== Equus caballus UBL5 (ubiquitin-like 5) ==

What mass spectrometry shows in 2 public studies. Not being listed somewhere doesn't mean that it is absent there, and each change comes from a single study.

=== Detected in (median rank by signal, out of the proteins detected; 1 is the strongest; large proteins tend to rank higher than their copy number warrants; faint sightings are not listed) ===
left atrium — #2000 of 3800 (2 studies, 1500 to 2400)
left ventricle — #2000 of 3600 (2 studies, 1400 to 2700)
right atrium — #2200 of 3900 (2 studies, 1600 to 2700)
right ventricle — #2500 of 4600 (1 study)